# SAUSA300_1194, Hydrolase, alpha/beta hydrolase fold family in Staphylococcus aureus

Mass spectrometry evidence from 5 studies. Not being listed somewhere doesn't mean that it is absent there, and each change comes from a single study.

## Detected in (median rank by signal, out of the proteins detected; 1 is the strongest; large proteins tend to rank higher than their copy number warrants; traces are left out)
cultured cells  rank 910 of 1700 (4 studies, 810 to 1000)

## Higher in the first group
Staphylococcus aureus USA300 Lac (JE2) cells | 6 µM L15 (5 h) vs DMSO | 1.5× (n=4)
cells of Staphylococcus aureus USA300 LAC grown in TSB | 16 h vs 3 h of growth | 1.6× (n=4)
Staphylococcus aureus USA300 JE2 cultures in BHI broth | cefazolin (16 µg/mL) vs untreated | 2.2× (n=3)